**Equus caballus HYI Putative hydroxypyruvate isomerase [F7BY80]**

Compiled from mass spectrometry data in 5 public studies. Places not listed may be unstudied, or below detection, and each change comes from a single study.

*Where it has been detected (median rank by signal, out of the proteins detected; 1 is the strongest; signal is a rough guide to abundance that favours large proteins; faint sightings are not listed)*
articular cartilage: no. 830 of 3000 (1 study)
right atrium: no. 1000 of 3900 (2 studies, 610 to 1400)
left atrium: no. 1000 of 3100 (3 studies, 550 to 1800)
left ventricle: no. 1300 of 3600 (2 studies, 770 to 1700)
right ventricle: no. 1600 of 4600 (1 study)
deep digital flexor tendon: no. 2100 of 3900 (1 study)
superficial digital flexor tendon: no. 2400 of 4600 (1 study)
common digital extensor tendon: no. 2400 of 3800 (1 study)